# Gallus gallus HAUS6 (HAUS6_N domain-containing protein)

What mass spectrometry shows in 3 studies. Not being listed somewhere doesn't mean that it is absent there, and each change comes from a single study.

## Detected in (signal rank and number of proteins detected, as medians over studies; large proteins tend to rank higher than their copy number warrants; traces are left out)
- DT40 cells — #1800 of 6100 (1 study)
- midbrain — #2100 of 5800 (1 study)
- bursa of Fabricius (Gallus gallus with Reticuloendotheliosis virus) — #2200 of 5600 (1 study)

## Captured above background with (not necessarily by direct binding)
- pull-downs of centriolar satellites from sucrose gradient fractions of chicken CEP152 knockout DT40 cells expressing PCM1-GFP; anti-GFP pull-down of PCM1-GFP vs IgG control pull-down, in CEP152 knockout cells: quantified only in anti-GFP PCM1 (n=3)